SM 42:1;O2

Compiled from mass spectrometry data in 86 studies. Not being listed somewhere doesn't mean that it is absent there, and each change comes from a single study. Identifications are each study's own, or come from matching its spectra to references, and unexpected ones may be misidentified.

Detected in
blood plasma (Homo sapiens)	8 studies
liver (Mus musculus)	6 studies
blood serum (Homo sapiens)	5 studies
blood plasma (Mus musculus)	4 studies
bone marrow-derived macrophages (Mus musculus)	3 studies
blood serum (Mus musculus)	3 studies
blood plasma (Rattus norvegicus)	3 studies
urine (Homo sapiens)	2 studies
left ventricle (Homo sapiens)	2 studies
brain (Mus musculus)	2 studies
ear skin (Mus musculus)	2 studies
feces (Mus musculus)	2 studies
skeletal muscle (Mus musculus)	2 studies
peritoneal macrophages (Mus musculus)	2 studies
basal ganglia (Mus musculus)	2 studies
cerebellum (Mus musculus)	2 studies
medulla (Mus musculus)	2 studies
midbrain (Mus musculus)	2 studies
pons (Mus musculus)	2 studies
thalamus (Mus musculus)	2 studies
cerebral cortex (Mus musculus)	2 studies
heart (Mus musculus)	2 studies
blood serum (Rattus norvegicus)	2 studies
blood plasma (Bos taurus)	1 study
uterine flush (Bos taurus)	1 study
follicular fluid (Bos taurus)	1 study
blood serum (Bos taurus)	1 study
duodenum (Canis lupus familiaris)	1 study
ileum (Canis lupus familiaris)	1 study
colon (Canis lupus familiaris)	1 study
rectum (Canis lupus familiaris)	1 study
17CM98 cells (Canis lupus familiaris)	1 study
Abram cells (Canis lupus familiaris)	1 study
Angus cells (Canis lupus familiaris)	1 study
Bliley cells (Canis lupus familiaris)	1 study
C2 cells (Canis lupus familiaris)	1 study
CML10C2 cells (Canis lupus familiaris)	1 study
CML6M cells (Canis lupus familiaris)	1 study
CMT12 cells (Canis lupus familiaris)	1 study
CMT27 cells (Canis lupus familiaris)	1 study
CTAC cells (Canis lupus familiaris)	1 study
Cindy-HSA cells (Canis lupus familiaris)	1 study
D17 cells (Canis lupus familiaris)	1 study
DH82 cells (Canis lupus familiaris)	1 study
Den-HSA cells (Canis lupus familiaris)	1 study
Gracie cells (Canis lupus familiaris)	1 study
HMPOS cells (Canis lupus familiaris)	1 study
Jones cells (Canis lupus familiaris)	1 study
Kinsey cells (Canis lupus familiaris)	1 study
McKinley cells (Canis lupus familiaris)	1 study
Moresco cells (Canis lupus familiaris)	1 study
Nike cells (Canis lupus familiaris)	1 study
OS24 cells (Canis lupus familiaris)	1 study
OSA8 cells (Canis lupus familiaris)	1 study
PARKS cells (Canis lupus familiaris)	1 study
SB cells (Canis lupus familiaris)	1 study
STSA-1 cells (Canis lupus familiaris)	1 study
Tyler1 cells (Canis lupus familiaris)	1 study
Tyler2 cells (Canis lupus familiaris)	1 study
Yamane cells (Canis lupus familiaris)	1 study
skeletal muscle (Danio rerio)	1 study
HEK293 cells (Homo sapiens)	1 study
MDA-MB-468 cells (Homo sapiens)	1 study
SKOV3IP1 cells (Homo sapiens)	1 study
adipocytes (Homo sapiens)	1 study
bronchoalveolar lavage fluid (Homo sapiens)	1 study
K562 cells (Homo sapiens)	1 study
tongue (Homo sapiens)	1 study
CD4+ T cells (Homo sapiens)	1 study
Th17 cells (Homo sapiens)	1 study
breast milk (Homo sapiens)	1 study
subcutaneous adipose tissue (Homo sapiens)	1 study
visceral adipose tissue (Homo sapiens)	1 study
jejunum lumen (Homo sapiens)	1 study
liver (Homo sapiens)	1 study
22Rv1 cells (Homo sapiens)	1 study
induced pluripotent stem cells (Homo sapiens)	1 study
pluripotent stem cells (Homo sapiens)	1 study
definitive endoderm (Homo sapiens)	1 study
anterior foregut endoderm (Homo sapiens)	1 study
lung progenitor cells (Homo sapiens)	1 study
A375 cells (Homo sapiens)	1 study
HT-29 spheroids (Homo sapiens)	1 study
aortic valve (Homo sapiens)	1 study
U2OS cells (Homo sapiens)	1 study
MIA PaCa-2 cells (Homo sapiens)	1 study
frontal cortex (Homo sapiens)	1 study
blood (Homo sapiens)	1 study
RCC4 cells (Homo sapiens)	1 study
white adipose tissue (Homo sapiens)	1 study
A549 cells (Homo sapiens)	1 study
C2C12 cells (Mus musculus)	1 study
adrenal gland (Mus musculus)	1 study
brown adipose tissue (Mus musculus)	1 study
eye (Mus musculus)	1 study
kidney (Mus musculus)	1 study
small intestine (Mus musculus)	1 study
testis (Mus musculus)	1 study
white adipose tissue (Mus musculus)	1 study
cecal contents (Mus musculus)	1 study
proximal small intestine (Mus musculus)	1 study
distal small intestine (Mus musculus)	1 study
cecum (Mus musculus)	1 study
cecum (Mus musculus with Bacteroides thetaiotaomicron)	1 study
hippocampus (Mus musculus)	1 study
hypothalamus (Mus musculus)	1 study
olfactory bulb (Mus musculus)	1 study
retina (Mus musculus)	1 study
lung airways (Mus musculus)	1 study
blood serum (Mus musculus with Toxoplasma gondii)	1 study
liver tumor (Mus musculus)	1 study
CD8+ T cells (Mus musculus)	1 study
mPDAC1 cells (Mus musculus)	1 study
pancreatic tumor cancer cells (Mus musculus)	1 study
pancreatic cancer cells (Mus musculus)	1 study
cultured cells (Mycoplasma mycoides)	1 study
leaf (Ocimum basilicum)	1 study
blood serum (Oncorhynchus mykiss)	1 study
hippocampus (Rattus norvegicus)	1 study
gastrocnemius muscle (Rattus norvegicus)	1 study
heart (Rattus norvegicus)	1 study
kidney (Rattus norvegicus)	1 study
lung (Rattus norvegicus)	1 study
liver (Rattus norvegicus)	1 study
brown adipose tissue (Rattus norvegicus)	1 study
white adipose tissue (Rattus norvegicus)	1 study
optic chiasm (Xenopus laevis)	1 study

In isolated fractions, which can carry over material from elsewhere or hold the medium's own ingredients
culture medium (Homo sapiens)	1 study
blood plasma, HDL (Homo sapiens)	1 study
frontal cortex, extracellular vesicles (Homo sapiens)	1 study
endothelial cells, extracellular vesicles (Mus musculus)	1 study
skeletal muscle, mitochondria (Mus musculus)	1 study

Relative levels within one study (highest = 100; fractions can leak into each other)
Mus musculus: medulla 100, pons 82, thalamus 36, cerebellum 35, down to hippocampus 11

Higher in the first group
2 µM fumonisin B1 vs vehicle (0.1% DMSO) [human A549 lung cancer cells grown in 20% FBS with 13C-serine]: 1.7-fold (n=3)
fibrotic vs mildly diseased section [tricuspid aortic valve tissue from female patients with fibro-calcific aortic valve disease]: 2.7-fold (n=6)
calcific vs mildly diseased section [tricuspid aortic valve tissue from female patients with fibro-calcific aortic valve disease]: 2.7-fold (n=6)
LPS plus IFNγ vs untreated [bone marrow-derived macrophages from mice]: 2.7-fold (n=4)
phosphoethanolamine (1 day) vs control medium [activated OT-I CD8+ T cells from mice expanded in culture]: 2.1-fold (n=5)
phosphoethanolamine (3 days) vs control medium [activated OT-I CD8+ T cells from mice expanded in culture]: 2.9-fold (n=5)
phosphoethanolamine (5 days) vs control medium [activated OT-I CD8+ T cells from mice expanded in culture]: 3.6-fold (n=5)
370 µM homocysteine for 48 h vs 100 µM methionine at 0 h [human MDA-MB-468 breast cancer cells]: 2-fold (n=4)

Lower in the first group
myriocin vs no myriocin, both on cis-unsaturated high-fat diet [plasma of Ldlr-/- mice fed a 60% high-fat diet for 16 weeks]: 2.5-fold (n=5)
myriocin vs no myriocin, both on trans-unsaturated high-fat diet [plasma of Ldlr-/- mice fed a 60% high-fat diet for 16 weeks]: 2.7-fold (n=5)
myriocin vs no myriocin, both on trans unsaturated fat high-fat diet [blood plasma of Ldlr-/- mice fed a high-fat diet]: 1.9-fold (n=10)
humanization with healthy human stool vs germ-free [cecal contents of germ-free mice]: 2.7-fold (n=4)

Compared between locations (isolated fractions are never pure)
bone marrow-derived macrophages vs resident peritoneal macrophages [Mus musculus]: 2.5-fold higher (n=6)
bone marrow-derived macrophages vs resident peritoneal macrophages [Mus musculus]: 2.9-fold higher (n=6)
cerebellum vs cerebral cortex [brain regions of 92-week-old wild-type C57BL/6N mice]: 1.8-fold higher (n=16)